# Proteome differences between human SW620 and SW480 colorectal cancer cell lines (rows 1–242 of 1941)

SW480 and SW620 are human colorectal adenocarcinoma lines from the same cancer, the first from the primary tumour and the second from a later lymph node metastasis. They are a standard model for comparing primary and metastatic colon cancer. Neither line was treated.

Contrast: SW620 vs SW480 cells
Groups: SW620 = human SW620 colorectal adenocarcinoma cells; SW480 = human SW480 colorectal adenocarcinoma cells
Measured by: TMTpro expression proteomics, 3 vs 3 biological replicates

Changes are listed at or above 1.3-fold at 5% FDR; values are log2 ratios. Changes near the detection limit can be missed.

Of 7897 proteins compared, 928 were higher and 1013 lower in “SW620” than in “SW480”.

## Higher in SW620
MAGEB2, Melanoma-associated antigen B2  +3.4, 3/3 agree
AKR7L, Aflatoxin B1 aldehyde reductase member 4  +2.3, 3/3 agree
TOX3, TOX high mobility group box family member 3  +2.2, 3/3 agree
TPM2, Tropomyosin beta chain  +2.2, 3/3 agree
CMBL, Carboxymethylenebutenolidase homolog  +2.1, 3/3 agree
PEG10, Retrotransposon-derived protein PEG10  +2.1, 3/3 agree
H1-3, Histone H1.3  +2.0, 3/3 agree
CNN3, Calponin-3  +2.0, 3/3 agree
ABCC2, ATP-binding cassette sub-family C member 2  +1.8, 3/3 agree
TPPP3, Tubulin polymerization-promoting protein family member 3  +1.8, 3/3 agree
NQO1, NAD(P)H dehydrogenase [quinone] 1  +1.8, 3/3 agree
TXNIP, Thioredoxin-interacting protein  +1.7, 3/3 agree
ITPR2, Inositol 1,4,5-trisphosphate-gated calcium channel ITPR2  +1.6, 3/3 agree
SOX2, Transcription factor SOX-2  +1.6, 3/3 agree
LCP1, Plastin-2  +1.6, 3/3 agree
TNS3, Tensin-3  +1.6, 3/3 agree
AKR1B1, Aldo-keto reductase family 1 member B1  +1.6, 3/3 agree
TRAF5, TNF receptor-associated factor 5  +1.6, 3/3 agree
HLTF, Helicase-like transcription factor  +1.6, 3/3 agree
LCK, Tyrosine-protein kinase Lck  +1.5, 3/3 agree
ERN1, Serine/threonine-protein kinase/endoribonuclease IRE1  +1.5, 3/3 agree
CAVIN2, Caveolae-associated protein 2  +1.5, 3/3 agree
CMIP, C-Maf-inducing protein  +1.5, 3/3 agree
AARS1, Alanine--tRNA ligase, cytoplasmic  +1.5, 3/3 agree
AKR1C3, Aldo-keto reductase family 1 member C3  +1.5, 3/3 agree
CEMIP, Cell migration-inducing and hyaluronan-binding protein  +1.4, 3/3 agree
LMCD1, LIM and cysteine-rich domains protein 1  +1.4, 3/3 agree
ADA, Adenosine deaminase  +1.4, 3/3 agree
PCK2, Phosphoenolpyruvate carboxykinase [GTP], mitochondrial  +1.4, 3/3 agree
ARHGAP18, Rho GTPase-activating protein 18  +1.4, 3/3 agree
TSPYL4, Testis-specific Y-encoded-like protein 4  +1.4, 3/3 agree
KCTD14, BTB/POZ domain-containing protein KCTD14  +1.4, 3/3 agree
MYO15B, Unconventional myosin-XVB  +1.4, 3/3 agree
TESC, Calcineurin B homologous protein 3  +1.4, 3/3 agree
GPT2, Alanine aminotransferase 2  +1.4, 3/3 agree
UPF3A, Regulator of nonsense transcripts 3A  +1.4, 3/3 agree
ALDH2, Aldehyde dehydrogenase, mitochondrial  +1.4, 3/3 agree
CDH13, Cadherin-13  +1.3, 3/3 agree
SERPINB1, Leukocyte elastase inhibitor  +1.3, 3/3 agree
CASP4, Caspase-4  +1.3, 3/3 agree
SQOR, Sulfide:quinone oxidoreductase, mitochondrial  +1.3, 3/3 agree
NNT, NAD(P) transhydrogenase, mitochondrial  +1.3, 3/3 agree
SLC38A3, Sodium-coupled neutral amino acid transporter 3  +1.3, 3/3 agree
TST, Thiosulfate sulfurtransferase  +1.3, 3/3 agree
CMC2, COX assembly mitochondrial protein 2 homolog  +1.2, 3/3 agree
CST7, Cystatin-F  +1.2, 3/3 agree
CBX5, Chromobox protein homolog 5  +1.2, 3/3 agree
MLXIPL, Carbohydrate-responsive element-binding protein  +1.2, 3/3 agree
QPRT, Nicotinate-nucleotide pyrophosphorylase [carboxylating]  +1.2, 3/3 agree
KLHL26, Kelch-like protein 26  +1.2, 3/3 agree
MBNL2, Muscleblind-like protein 2  +1.2, 3/3 agree
MYH10, Myosin-10  +1.2, 3/3 agree
ZMYND11, Zinc finger MYND domain-containing protein 11  +1.2, 3/3 agree
SMAD3, Mothers against decapentaplegic homolog 3  +1.2, 3/3 agree
CA9, Carbonic anhydrase 9  +1.2, 3/3 agree
ZFP36L1, mRNA decay activator protein ZFP36L1  +1.2, 3/3 agree
PRNP, Major prion protein  +1.2, 3/3 agree
CHN2, Beta-chimaerin  +1.2, 3/3 agree
WWC3, Protein WWC3  +1.2, 3/3 agree
COLGALT2, Procollagen galactosyltransferase 2  +1.2, 3/3 agree
RASSF6, Ras association domain-containing protein 6  +1.2, 3/3 agree
JUN, Transcription factor Jun  +1.2, 3/3 agree
PRKCA, Protein kinase C alpha type  +1.2, 3/3 agree
ENO3, Beta-enolase  +1.2, 3/3 agree
MME, Neprilysin  +1.1, 3/3 agree
EFNB2, Ephrin-B2  +1.1, 3/3 agree
ANXA4, Annexin A4  +1.1, 3/3 agree
S100P, Protein S100-P  +1.1, 3/3 agree
ANXA9, Annexin A9  +1.1, 3/3 agree
MET, Hepatocyte growth factor receptor  +1.1, 3/3 agree
ECHS1, Enoyl-CoA hydratase, mitochondrial  +1.1, 3/3 agree
VAC14, Protein VAC14 homolog  +1.1, 3/3 agree
MYOF, Myoferlin  +1.1, 3/3 agree
DDX19B, ATP-dependent RNA helicase DDX19B  +1.1, 3/3 agree
REPIN1, DNA-binding protein REPIN1  +1.1, 3/3 agree
CPNE2, Copine-2  +1.1, 3/3 agree
DDX19A, ATP-dependent RNA helicase DDX19A  +1.1, 3/3 agree
OSBPL10, Oxysterol-binding protein-related protein 10  +1.1, 3/3 agree
STIM1, Stromal interaction molecule 1  +1.1, 3/3 agree
FOXA2, Hepatocyte nuclear factor 3-beta  +1.1, 3/3 agree
DHODH, Dihydroorotate dehydrogenase (quinone), mitochondrial  +1.1, 3/3 agree
LGALS3BP, Galectin-3-binding protein  +1.1, 3/3 agree
GMDS, GDP-mannose 4,6 dehydratase  +1.1, 3/3 agree
PPM1F, Protein phosphatase 1F  +1.1, 3/3 agree
MSRA, Mitochondrial peptide methionine sulfoxide reductase  +1.1, 3/3 agree
SLC7A11, Cystine/glutamate transporter  +1.0, 3/3 agree
TFAM, Transcription factor A, mitochondrial  +1.0, 3/3 agree
NFXL1, NF-X1-type zinc finger protein NFXL1  +1.0, 3/3 agree
LARP4B, La-related protein 4B  +1.0, 3/3 agree
OAS3, 2'-5'-oligoadenylate synthase 3  +1.0, 3/3 agree
STAT6, Signal transducer and activator of transcription 6  +1.0, 3/3 agree
GRB7, Growth factor receptor-bound protein 7  +1.0, 3/3 agree
DUS2, tRNA-dihydrouridine(20) synthase [NAD(P)+]-like  +1.0, 3/3 agree
POLM, DNA-directed DNA/RNA polymerase mu  +1.0, 3/3 agree
PHGDH, D-3-phosphoglycerate dehydrogenase  +1.0, 3/3 agree
TK2, Thymidine kinase 2, mitochondrial  +1.0, 3/3 agree
SH3BGRL2, SH3 domain-binding glutamic acid-rich-like protein 2  +1.0, 3/3 agree
ERRFI1, ERBB receptor feedback inhibitor 1  +1.0, 3/3 agree
ZNRF1, E3 ubiquitin-protein ligase ZNRF1  +1.0, 3/3 agree
RASA3, Ras GTPase-activating protein 3  +1.0, 3/3 agree
CDC42EP1, Cdc42 effector protein 1  +1.0, 3/3 agree
EPHB2, Ephrin type-B receptor 2  +1.0, 3/3 agree
MACROD1, ADP-ribose glycohydrolase MACROD1  +1.0, 3/3 agree
PYM1, Partner of Y14 and mago  +1.0, 3/3 agree
MVP, Major vault protein  +1.0, 3/3 agree
PAK1, Serine/threonine-protein kinase PAK 1  +1.0, 3/3 agree
CHFR, E3 ubiquitin-protein ligase CHFR  +1.0, 3/3 agree
ARHGAP26, Rho GTPase-activating protein 26  +1.0, 3/3 agree
MYO1E, Unconventional myosin-Ie  +1.0, 3/3 agree
NCEH1, Neutral cholesterol ester hydrolase 1  +1.0, 3/3 agree
ARHGAP42, Rho GTPase-activating protein 42  +1.0, 3/3 agree
VHL, von Hippel-Lindau disease tumor suppressor  +1.0, 3/3 agree
DNM1, Dynamin-1  +1.0, 3/3 agree
MCU, Calcium uniporter protein, mitochondrial  +1.0, 3/3 agree
FMNL1, Formin-like protein 1  +1.0, 3/3 agree
CD63, CD63 antigen  +1.0, 3/3 agree
FMN1, Formin-1  +1.0, 3/3 agree
CBX4, E3 SUMO-protein ligase CBX4  +1.0, 3/3 agree
CHD9, Chromodomain-helicase-DNA-binding protein 9  +1.0, 3/3 agree
VPS4A, Vacuolar protein sorting-associated protein 4A  +1.0, 3/3 agree
NKD2, Protein naked cuticle homolog 2  +1.0, 3/3 agree

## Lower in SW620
SPANXA1, Sperm protein associated with the nucleus on the X chromosome A  -4.0, 3/3 agree
IGFBP7, Insulin-like growth factor-binding protein 7  -3.8, 3/3 agree
TGM2, Protein-glutamine gamma-glutamyltransferase 2  -3.0, 3/3 agree
FAM83B, Protein FAM83B  -2.5, 3/3 agree
ARB2A, Cotranscriptional regulator ARB2A  -2.4, 3/3 agree
CST1, Cystatin-SN  -2.4, 3/3 agree
GM2A, Ganglioside GM2 activator  -2.4, 3/3 agree
MGST2, Microsomal glutathione S-transferase 2  -2.3, 3/3 agree
LIMS3, LIM and senescent cell antigen-like-containing domain protein 3  -2.2, 3/3 agree
ANXA6, Annexin A6  -2.2, 3/3 agree
TBC1D4, TBC1 domain family member 4  -2.1, 3/3 agree
MPP1, 55 kDa erythrocyte membrane protein  -2.1, 3/3 agree
HMGCR, 3-hydroxy-3-methylglutaryl-coenzyme A reductase  -2.1, 3/3 agree
IGF2, Insulin-like growth factor 2  -2.0, 3/3 agree
SLC2A3, Solute carrier family 2, facilitated glucose transporter member 3  -2.0, 3/3 agree
SDR16C5, Epidermal retinol dehydrogenase 2  -1.9, 3/3 agree
ALDH1A3, Retinaldehyde dehydrogenase 3  -1.9, 3/3 agree
SLC25A21, Mitochondrial 2-oxodicarboxylate carrier  -1.9, 3/3 agree
CBR3, Carbonyl reductase [NADPH] 3  -1.9, 3/3 agree
IQGAP2, Ras GTPase-activating-like protein IQGAP2  -1.8, 3/3 agree
HROB, Homologous recombination OB-fold protein  -1.8, 3/3 agree
LEF1, Lymphoid enhancer-binding factor 1  -1.8, 3/3 agree
MGMT, Methylated-DNA--protein-cysteine methyltransferase  -1.8, 3/3 agree
REEP1, Receptor expression-enhancing protein 1  -1.7, 3/3 agree
CYP51A1, Lanosterol 14-alpha demethylase  -1.7, 3/3 agree
KIF26A, Kinesin-like protein KIF26A  -1.7, 3/3 agree
SDK1, Protein sidekick-1  -1.7, 3/3 agree
DNAJC15, DnaJ homolog subfamily C member 15  -1.7, 3/3 agree
NSMF, NMDA receptor synaptonuclear signaling and neuronal migration factor  -1.7, 3/3 agree
MICA, MHC class I polypeptide-related sequence A  -1.7, 3/3 agree
CDH3, Cadherin-3  -1.7, 3/3 agree
TRIM29, Tripartite motif-containing protein 29  -1.7, 3/3 agree
NPC2, NPC intracellular cholesterol transporter 2  -1.6, 3/3 agree
RAB3B, Ras-related protein Rab-3B  -1.6, 3/3 agree
NGFR, Tumor necrosis factor receptor superfamily member 16  -1.6, 3/3 agree
TUBB2B, Tubulin beta-2B chain  -1.6, 3/3 agree
STXBP6, Syntaxin-binding protein 6  -1.6, 3/3 agree
CFL2, Cofilin-2  -1.6, 3/3 agree
NELL2, Protein kinase C-binding protein NELL2  -1.6, 3/3 agree
CTNNB1, Catenin beta-1  -1.6, 3/3 agree
DPYSL5, Dihydropyrimidinase-related protein 5  -1.6, 3/3 agree
LRRC58, Leucine-rich repeat-containing protein 58  -1.6, 3/3 agree
SPANXB1, Sperm protein associated with the nucleus on the X chromosome B1  -1.6, 3/3 agree
HERC5, E3 ISG15--protein ligase HERC5  -1.6, 3/3 agree
GLIPR2, Golgi-associated plant pathogenesis-related protein 1  -1.6, 3/3 agree
GFPT2, Glutamine--fructose-6-phosphate aminotransferase [isomerizing] 2  -1.6, 3/3 agree
FBXO17, F-box only protein 17  -1.5, 3/3 agree
DHRS2, Dehydrogenase/reductase SDR family member 2, mitochondrial  -1.5, 3/3 agree
PADI1, Protein-arginine deiminase type-1  -1.5, 3/3 agree
ANXA1, Annexin A1  -1.5, 3/3 agree
DYSF, Dysferlin  -1.5, 3/3 agree
DHCR24, Delta(24)-sterol reductase  -1.5, 3/3 agree
XK, Endoplasmic reticulum membrane adapter protein XK  -1.5, 3/3 agree
PODXL, Podocalyxin  -1.4, 3/3 agree
ABCB1, ATP-dependent translocase ABCB1  -1.4, 3/3 agree
CRIP1, Cysteine-rich protein 1  -1.4, 3/3 agree
OSBPL6, Oxysterol-binding protein-related protein 6  -1.4, 3/3 agree
DEGS1, Sphingolipid delta(4)-desaturase DES1  -1.4, 3/3 agree
PTBP2, Polypyrimidine tract-binding protein 2  -1.4, 3/3 agree
CLU, Clusterin  -1.4, 3/3 agree
UBE2S, Ubiquitin-conjugating enzyme E2 S  -1.4, 3/3 agree
CKB, Creatine kinase B-type  -1.4, 3/3 agree
AFAP1L2, Actin filament-associated protein 1-like 2  -1.4, 3/3 agree
NT5E, 5'-nucleotidase  -1.4, 3/3 agree
P4HA2, Prolyl 4-hydroxylase subunit alpha-2  -1.3, 3/3 agree
SORBS1, Sorbin and SH3 domain-containing protein 1  -1.3, 3/3 agree
KDM5B, Lysine-specific demethylase 5B  -1.3, 3/3 agree
MIS18A, Protein Mis18-alpha  -1.3, 3/3 agree
SSNA1, Microtubule nucleation factor SSNA1  -1.3, 3/3 agree
FABP3, Fatty acid-binding protein, heart  -1.3, 3/3 agree
ABCB5, ATP-binding cassette sub-family B member 5  -1.3, 3/3 agree
PPIC, Peptidyl-prolyl cis-trans isomerase C  -1.3, 3/3 agree
NOTCH2, Neurogenic locus notch homolog protein 2  -1.3, 3/3 agree
RPL22L1, Ribosomal protein eL22-like  -1.3, 3/3 agree
PHLDB2, Pleckstrin homology-like domain family B member 2  -1.3, 3/3 agree
PPME1, Protein phosphatase methylesterase 1  -1.3, 3/3 agree
RABAC1, Prenylated Rab acceptor protein 1  -1.3, 3/3 agree
CD44, CD44 antigen  -1.3, 3/3 agree
EFNB1, Ephrin-B1  -1.3, 3/3 agree
SERPINB5, Serpin B5  -1.3, 3/3 agree
TUBB4A, Tubulin beta-4A chain  -1.3, 3/3 agree
CNTN1, Contactin-1  -1.3, 3/3 agree
UBE2C, Ubiquitin-conjugating enzyme E2 C  -1.3, 3/3 agree
ELAPOR2, Endosome/lysosome-associated apoptosis and autophagy regulator family member 2  -1.3, 3/3 agree
PCLAF, PCNA-associated factor  -1.3, 3/3 agree
TRIM16, Tripartite motif-containing protein 16  -1.3, 3/3 agree
ITGA3, Integrin alpha-3  -1.2, 3/3 agree
BCAP29, B-cell receptor-associated protein 29  -1.2, 3/3 agree
KLC3, Kinesin light chain 3  -1.2, 3/3 agree
TFRC, Transferrin receptor protein 1  -1.2, 3/3 agree
RAB6B, Ras-related protein Rab-6B  -1.2, 3/3 agree
FDFT1, Squalene synthase  -1.2, 3/3 agree
TIMM17A, Mitochondrial import inner membrane translocase subunit Tim17-A  -1.2, 3/3 agree
ZNF185, Zinc finger protein 185  -1.2, 3/3 agree
PPP1R1B, Protein phosphatase 1 regulatory subunit 1B  -1.2, 3/3 agree
TUBB2A, Tubulin beta-2A chain  -1.2, 3/3 agree
RBP7, Retinoid-binding protein 7  -1.2, 3/3 agree
GPI, Glucose-6-phosphate isomerase  -1.2, 3/3 agree
KNSTRN, Small kinetochore-associated protein  -1.2, 3/3 agree
GALNT3, Polypeptide N-acetylgalactosaminyltransferase 3  -1.2, 3/3 agree
TXNL1, Thioredoxin-like protein 1  -1.2, 3/3 agree
TUBB6, Tubulin beta-6 chain  -1.2, 3/3 agree
ZAP70, Tyrosine-protein kinase ZAP-70  -1.2, 3/3 agree
ESPN, Espin  -1.2, 3/3 agree
UCK1, Uridine-cytidine kinase 1  -1.2, 3/3 agree
WNT5A, Protein Wnt-5a  -1.2, 3/3 agree
KIF1A, Kinesin-like protein KIF1A  -1.1, 3/3 agree
CD8B2, T-cell surface glycoprotein CD8 beta-2 chain  -1.1, 3/3 agree
WLS, Protein wntless homolog  -1.1, 3/3 agree
TYMS, Thymidylate synthase  -1.1, 3/3 agree
WIPF2, WAS/WASL-interacting protein family member 2  -1.1, 3/3 agree
KCTD15, BTB/POZ domain-containing protein KCTD15  -1.1, 3/3 agree
APCDD1, Protein APCDD1  -1.1, 3/3 agree
MAOB, Amine oxidase [flavin-containing] B  -1.1, 3/3 agree
COTL1, Coactosin-like protein  -1.1, 3/3 agree
SPANXD, Sperm protein associated with the nucleus on the X chromosome D  -1.1, 3/3 agree
MYH14, Myosin-14  -1.1, 3/3 agree
KMT2E, Inactive histone-lysine N-methyltransferase 2E  -1.1, 3/3 agree
CST3, Cystatin-C  -1.1, 3/3 agree
DACH1, Dachshund homolog 1  -1.1, 3/3 agree
SLC25A29, Mitochondrial basic amino acids transporter  -1.1, 3/3 agree

SW620 contains more of the cancer-testis antigen MAGEB2, of SOX2, and of the lymphoid kinase LCK. It also has more of several oxidoreductases, including NQO1, AKR1B1 and AKR1C3. SW480 contains more IGFBP7, transglutaminase 2, the sperm-associated antigen SPANXA1, LEF1, and the sterol-synthesis enzymes HMGCR and CYP51A1. Histones as a class are higher in SW620. These lines have diverged in culture over decades, so not every difference should be read as a feature of metastasis.